== CP, Ceruloplasmin in Sparus aurata ==

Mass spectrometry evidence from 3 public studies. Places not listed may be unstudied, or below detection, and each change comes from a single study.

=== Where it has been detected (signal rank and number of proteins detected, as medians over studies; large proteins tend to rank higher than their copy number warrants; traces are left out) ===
• liver; #620 of 1600 (1 study)
• skin mucus; #1800 of 3000 (1 study)

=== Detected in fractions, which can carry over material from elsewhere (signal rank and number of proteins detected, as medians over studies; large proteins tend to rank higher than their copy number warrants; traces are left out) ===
• blood plasma, depleted of abundant proteins (Sparus aurata with Sparicotyle chrysophrii); #26 of 210 (1 study)
• blood plasma, depleted of abundant proteins; #33 of 210 (1 study)